**Danio rerio arl6ip1 ADP-ribosylation factor-like 6 interacting protein [Q7ZWB4]**

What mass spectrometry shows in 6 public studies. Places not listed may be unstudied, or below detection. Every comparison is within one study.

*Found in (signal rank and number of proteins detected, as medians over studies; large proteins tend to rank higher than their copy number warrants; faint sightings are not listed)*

- larva [#670 of 1300 (1 study)]
- embryo [#1900 of 3800 (1 study)]
- larval trunk [#2600 of 5700 (1 study)]
- atrium [#2500 of 5300 (1 study)]
- liver [#2800 of 5200 (1 study)]
- PAC2 cells [#3200 of 6400 (1 study)]